# Uncharacterized protein (VIT_18s0001g09990) in Vitis vinifera

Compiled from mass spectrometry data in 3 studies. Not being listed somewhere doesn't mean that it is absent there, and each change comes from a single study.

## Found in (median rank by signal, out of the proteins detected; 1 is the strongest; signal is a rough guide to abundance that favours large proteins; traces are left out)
- leaf petiole [rank 60 of 3900 (1 study)]
- leaf petiole (Vitis vinifera with Grapevine red blotch virus) [rank 72 of 4000 (1 study)]
- berry skin [rank 92 of 1000 (1 study)]
- young leaf [rank 270 of 2400 (1 study)]
- berry skin (Vitis vinifera with Vitis berlandieri with Vitis riparia) [rank 180 of 1000 (1 study)]
- leaf (Vitis vinifera with Grapevine red blotch virus) [rank 350 of 3000 (1 study)]
- young leaf (Vitis vinifera with Grapevine red blotch virus) [rank 320 of 2400 (1 study)]
- leaf [rank 380 of 2900 (1 study)]
- berry skin (Vitis vinifera with Vitis labrusca) [rank 220 of 820 (1 study)]
- berry mesocarp [rank 690 of 1400 (1 study)]

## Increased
- veraison vs pre-veraison — berry mesocarp of Niagara Rosada grapevine — 4-fold (n=3)
- post-veraison vs pre-veraison — berry mesocarp of Niagara Rosada grapevine — 6.5-fold (n=3)
- post-veraison vs veraison — berry mesocarp of Niagara Rosada grapevine — 1.6-fold (n=3)